**Mrps33 – Small ribosomal subunit protein mS33 in Mus musculus**

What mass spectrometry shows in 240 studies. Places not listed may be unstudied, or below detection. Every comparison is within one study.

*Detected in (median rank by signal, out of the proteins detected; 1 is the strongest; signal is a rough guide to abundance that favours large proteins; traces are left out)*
intestinal crypts [#630 of 4100 (1 study)]
T cells [#1400 of 7400 (1 study)]
hepatoma cells [#1700 of 8600 (1 study)]
Neuro-2a cells [#1500 of 6900 (3 studies, 1300 to 2500)]
kidney tubules [#1500 of 6100 (2 studies, 1300 to 1600)]
brown adipose tissue [#1400 of 5300 (6 studies, 1100 to 2500)]
adipose tissue [#1600 of 6500 (1 study)]
MIN6 cells [#1800 of 8300 (1 study)]
primary neurons [#2000 of 9200 (1 study)]
intestinal epithelial cells [#1900 of 7300 (1 study)]
IMG microglial cells [#2000 of 7700 (2 studies, 1400 to 2600)]
J774A.1 cells [#1800 of 5900 (1 study)]
Hepa 1-6 cells [#2000 of 6100 (2 studies, 1300 to 2700)]
tenocytes [#2100 of 6200 (1 study)]
GT1-7 cells [#1800 of 4200 (1 study)]
right ventricle [#1900 of 4900 (2 studies, 1200 to 2600)]
diaphragm [#2100 of 6100 (1 study)]
mini-oocytes [#2100 of 6000 (1 study)]
fetal liver HSPCs [#1700 of 3800 (1 study)]
hematopoietic progenitor cells [#2300 of 6600 (1 study)]
pluripotent stem cells [#2400 of 7000 (1 study)]
soleus muscle [#2000 of 5000 (3 studies, 1300 to 3500)]
BMA3.1A7 cells [#2200 of 5500 (1 study)]
left atrium [#2100 of 5300 (2 studies, 1600 to 2700)]
C2C12 myotubes [#2200 of 5300 (2 studies, 980 to 3300)]
immortalized bone marrow-derived macrophages [#2000 of 4300 (4 studies, 1900 to 3000)]
RAW264.7 cells [#2300 of 5700 (2 studies, 2200 to 2300)]
intestine [#2700 of 7600 (3 studies, 2100 to 5600)]
glomerulus [#2500 of 6300 (3 studies, 1900 to 3300)]
spinal cord stem cell cultures [#2700 of 7700 (1 study)]
hepatocytes [#2500 of 6600 (3 studies, 1100 to 3100)]
blastocyst [#2300 of 5200 (2 studies, 2000 to 2500)]
MEF cells [#2300 of 5100 (1 study)]
muscle stem cells [#2400 of 5900 (2 studies, 2000 to 2800)]
right atrium [#2400 of 5500 (2 studies, 1600 to 3100)]
left ventricle [#2200 of 4900 (3 studies, 1300 to 2800)]
small intestine epithelium [#2100 of 4200 (2 studies, 1800 to 2400)]
full-grown oocytes [#2100 of 4200 (1 study)]
cardiomyocytes [#2100 of 3900 (2 studies, 1100 to 3100)]
heart left ventricle [#2300 of 4600 (2 studies, 1700 to 2900)]
kidney [#2700 of 6600 (12 studies, middle half 2100 to 3400)]
skeletal muscle [#2900 of 7500 (2 studies, 1900 to 3900)]
primary myoblasts [#2400 of 5000 (2 studies, 2200 to 2600)]
gastrocnemius muscle [#2300 of 4700 (2 studies, 1900 to 2800)]
embryonic stem cells [#2500 of 5200 (13 studies, middle half 1800 to 3200)]
cortical neurons [#2600 of 5800 (4 studies, 570 to 5700)]
intestinal organoids [#2500 of 5300 (2 studies, 1900 to 3100)]
Pfa1 cells [#2200 of 4100 (1 study)]
cytotoxic T cells [#2700 of 6000 (2 studies, 1900 to 3600)]
embryonic fibroblasts [#2900 of 6800 (12 studies, middle half 2600 to 3600)]
liver [#2700 of 5700 (48 studies, middle half 2200 to 3600)]
small cell lung cancer cells [#2700 of 5700 (1 study)]
cultured hippocampal neurons [#2400 of 4400 (1 study)]
tibialis anterior muscle [#2000 of 3000 (1 study)]
cardiac outflow tract [#3000 of 6200 (1 study)]
neuroblastoma tumor [#3500 of 8200 (2 studies, 3000 to 3900)]
ML-1 cells [#3300 of 7100 (1 study)]
heart [#2800 of 4900 (8 studies, middle half 1900 to 3000)]
BV-2 cells [#3100 of 6200 (3 studies, 2300 to 3300)]
C2C12 cells [#3100 of 6100 (2 studies, 2700 to 3500)]
CD4+ T cells [#3400 of 7400 (3 studies, 3200 to 5000)]
CGR8 cells [#3100 of 6000 (1 study)]
macrophages [#3000 of 5500 (2 studies, 2600 to 3400)]
pancreatic islets [#3800 of 8500 (2 studies, 3700 to 3900)]
LLC cells [#3100 of 5500 (1 study)]
mIMCD3 cells [#3100 of 5400 (1 study)]
embryonic cerebral cortex [#3300 of 6200 (2 studies, 2800 to 3900)]
cultured microglia [#3600 of 7000 (1 study)]
retina [#3800 of 7700 (1 study)]
cerebellum [#3600 of 7000 (2 studies, 3300 to 4000)]
subcutaneous adipose tissue [#4100 of 8700 (1 study)]
brainstem [#3100 of 5000 (2 studies, 2000 to 4200)]
B16 cells [#3300 of 5600 (1 study)]
somites [#3800 of 7500 (1 study)]
CD8+ T cells [#3600 of 6700 (7 studies, 1800 to 4000)]
E0771 cells [#3500 of 6000 (1 study)]
Paneth cells [#3000 of 4600 (1 study)]
anterior presomitic mesoderm [#3900 of 7500 (1 study)]
oocytes [#3100 of 4700 (2 studies, 2300 to 3900)]
hypothalamus [#3800 of 7100 (2 studies, 2900 to 4800)]
hippocampus [#3700 of 6500 (2 studies, 2600 to 4700)]
NIH-3T3 cells [#3800 of 6800 (2 studies, 3300 to 4300)]
colon epithelial cells [#3800 of 6800 (1 study)]
hippocampal neurons [#4000 of 7300 (2 studies, 3600 to 4400)]
bone marrow-derived macrophages [#3700 of 6200 (4 studies, 3100 to 4200)]
gastruloids [#3500 of 5500 (1 study)]
posterior presomitic mesoderm [#4100 of 7400 (1 study)]
visceral adipose tissue [#4500 of 8700 (1 study)]
stomach [#4300 of 8000 (2 studies, 3300 to 5300)]
B16-F10 cells [#4200 of 7400 (1 study)]
microglia [#3800 of 6100 (2 studies, 1000 to 6600)]
colon [#4600 of 8800 (3 studies, 4400 to 4600)]
late 1-cell embryo [#3600 of 5200 (2 studies, 3500 to 3600)]
spermatogonia [#3900 of 5900 (2 studies, 2900 to 4900)]
striatum [#4700 of 8800 (1 study)]
MH22a cells [#4000 of 6300 (1 study)]
lymph node T cells [#4300 of 7000 (1 study)]
colon epithelium (Mus musculus with Citrobacter rodentium) [#4100 of 6300 (1 study)]
thymus [#4600 of 7900 (2 studies, 4200 to 5000)]
spleen [#4700 of 8100 (3 studies, 4500 to 5200)]
small intestine [#4300 of 6900 (1 study)]
MutuDC cells [#4300 of 6400 (1 study)]
pancreas [#4800 of 7900 (1 study)]
brain [#4800 of 7800 (7 studies, 2200 to 6200)]
testis [#5400 of 9600 (2 studies, 4000 to 6800)]
lung [#5100 of 7900 (2 studies, 4500 to 5800)]
round spermatids [#4900 of 7000 (1 study)]
dorsal root ganglion [#5700 of 8800 (2 studies, 5400 to 6100)]
fibroblasts [#5500 of 7900 (1 study)]
thalamus [#5800 of 8800 (1 study)]

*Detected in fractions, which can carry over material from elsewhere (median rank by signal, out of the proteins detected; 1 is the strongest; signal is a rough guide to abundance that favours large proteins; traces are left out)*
heart, mitochondria [#360 of 3000 (1 study)]
liver, mitochondria [#500 of 2000 (1 study)]
heart left ventricle, soluble fraction [#1400 of 5500 (1 study)]
kidney, nuclear extract [#2100 of 7200 (1 study)]

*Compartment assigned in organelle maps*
mitochondrion [liver, E14TG2a cells]

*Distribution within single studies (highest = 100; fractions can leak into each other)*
blastocyst 100, morula 50, 8-cell embryo 34, late 1-cell embryo 30, down to 4-cell embryo 17
BV-2 cells 100, cultured microglia 43, microglia 15
kidney 100, liver 91, brain 44
fractions of 4T1 cells: motile vesicles 100, blebbisomes 81, 2800 g pellet 22, large extracellular vesicles 5

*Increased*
8-cell embryo vs 4-cell embryo, in mouse oocytes and preimplantation embryos: 1.8-fold (n=3)
activated vs naive, in primary B cells from mouse lymph nodes: 2-fold (n=3)
anti-CD40 + IL-4 (40 h) vs naive, in B cells purified from lymph nodes of adult C57BL/6 mice: 2.2-fold (n=3)
anti-IgM (40 h) vs naive, in B cells purified from lymph nodes of adult C57BL/6 mice: 2.1-fold (n=3)
anti-IgM + anti-CD40 (40 h) vs naive, in B cells purified from lymph nodes of adult C57BL/6 mice: 2.3-fold (n=3)
anti-IgM + anti-CD40 + IL-4 (40 h) vs naive, in B cells purified from lymph nodes of adult C57BL/6 mice: 2.1-fold (n=3)
anti-IgM + IL-4 (40 h) vs naive, in B cells purified from lymph nodes of adult C57BL/6 mice: 2-fold (n=3)
GATA-2 -77 enhancer mutant vs wild type, in FACS-sorted blood progenitor cells from mice: 1.8-fold (n=3)
Citrobacter rodentium infection (14 days) vs uninfected, in Dhps floxed mice, in isolated colonic epithelial cells of mice: 5.2-fold (n=4)
Mterf4 knockout vs control, in Percoll-purified mitochondria from hearts of mice: 3.2-fold (n=4)
Lrpprc knockout vs control, in Percoll-purified mitochondria from hearts of mice: 2.5-fold (n=3)
Lrpprc knockout vs control at 7 weeks of age, in Percoll-purified mitochondria from hearts of mice: 2.6-fold (n=4)
liver-specific Lonp1 knockout vs wild type, in liver of mice: 2.6-fold (n=3)
zygotene vs leptotene spermatocytes, in sorted male germ cells from mouse testis: 2.3-fold (n=3)
cold (5 °C) vs thermoneutral (30 °C), 3 weeks, in subcutaneous white adipose tissue of male C57BL/6J mice: 3.5-fold (n=5)

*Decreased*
sorafenib vs DMSO, in C2C12 mouse myotubes: 2.6-fold (n=3)
Usp30 knockout vs wild type, IL-2 maintained, in in vitro activated cytotoxic T lymphocytes from mouse, maintained in IL-2: 9-fold (n=4)
Usp30 knockout vs wild type, both restimulated with anti-CD3 for 4.5 h, in in vitro activated cytotoxic T lymphocytes from mouse, maintained in IL-2: 7.3-fold (n=4)
Usp30 knockout vs wild type, both restimulated with anti-CD3 for 4.5 h plus cycloheximide, in in vitro activated cytotoxic T lymphocytes from mouse, maintained in IL-2: 9.9-fold (n=4)
48 h of epiblast-like cell induction vs untreated, in mouse embryonic stem cells (E14TG2a) differentiated towards epiblast-like cells: 1.9-fold (n=4)
72 h vs 0 h, in mouse embryonic stem cell-derived gastruloids: 1.8-fold (n=3)
120 h vs 0 h, in mouse embryonic stem cell-derived gastruloids: 1.9-fold (n=3)
Ssbp1 knockout vs control, in ultrapure mitochondria isolated from hearts of 11-week-old mice: 1.8-fold (n=5)
Ssbp1 knockout vs control, in ultrapure mitochondria isolated from hearts of 17-week-old mice: 2-fold (n=5)
heterozygous Chchd10 mutant knock-in vs wild type, in heart tissue of mice: 1.5-fold (n=4)
Polrmt knockout vs control, in Percoll-purified mitochondria from hearts of mice: 7.8-fold (n=9)
AAV wild-type Rbm20 vs PBS, in wild-type mice, in hearts of mice: 1.3-fold (n=4)
LPS (24 h) vs untreated, in wild type cells, in immortalized adult-derived mouse microglial (IMG) cells: 1.5-fold (n=3)
IMT vs vehicle, both on a chow diet, in liver tissue of adult male C57BL/6N mice on a chow diet: 6.5-fold (n=3)
IMT vs vehicle, both on a high-fat diet, in liver tissue of adult male C57BL/6N mice on a high-fat diet: 6.1-fold (n=3)
IMT vs vehicle, both on a chow diet, in ultrapure mitochondria isolated from liver of adult male C57BL/6N mice on a chow diet: 5-fold (n=3)
IMT vs vehicle, both on a high-fat diet, in ultrapure mitochondria isolated from liver of adult male C57BL/6N mice on a high-fat diet: 4.4-fold (n=3)
hepatocyte-specific Atg7 knockout vs control, in cytoplasmic fraction of livers from 3-month-old C57BL/6 mice: 1.7-fold
low arginine vs normal arginine medium, both with GCN2iB, in mouse MBEC4 brain microvascular endothelial cells: 1.5-fold (n=3)
Pkp2 conditional knockout vs control, in right ventricle of mice: 1.4-fold (n=5)
CAG-TFAM overexpression vs control, in skeletal muscle of C57BL/6N mice: 2.9-fold (n=4)

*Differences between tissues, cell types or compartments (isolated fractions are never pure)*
MoVes vs large EVs, in extracellular vesicles from mouse 4T1 breast cancer cells: 17-fold higher (n=3)
brain capillary fraction vs whole brain lysate, in Mus musculus: 1.8-fold lower (n=4)
kidney vs brain, in Mus musculus: 2.2-fold higher (n=2)
kidney vs liver, ZT4, in Mus musculus nuclear extract: 1.6-fold higher (n=3)
kidney vs liver, ZT7, in Mus musculus nuclear extract: 2-fold higher (n=3)
liver vs brain, in Mus musculus: 2.1-fold higher (n=2)
lung vs liver, ZT10, in Mus musculus nuclear extract: 4.1-fold lower (n=3)